PRRC2A Proline rich coiled-coil 2A, Canis lupus

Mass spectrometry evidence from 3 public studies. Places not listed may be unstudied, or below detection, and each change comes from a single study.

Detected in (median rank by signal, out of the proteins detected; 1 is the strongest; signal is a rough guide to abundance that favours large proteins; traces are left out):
  endothelial colony-forming cells [#2400 of 7200 (1 study)]

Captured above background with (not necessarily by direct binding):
  streptavidin pull-downs from canine MDCK cells stably expressing OSBP-TurboID-HA vs streptavidin pull-downs from wild-type canine MDCK cells without TurboID | OSBP-TurboID vs wild-type cells without TurboID | quantified only in DMSO (n=3)
  streptavidin pull-downs of APEX2 proximity-labelled proteins from MDCK-II cells | Pals1-APEX2-EGFP with H2O2 (0 min) vs no-peroxide control | 9.2× (n=3)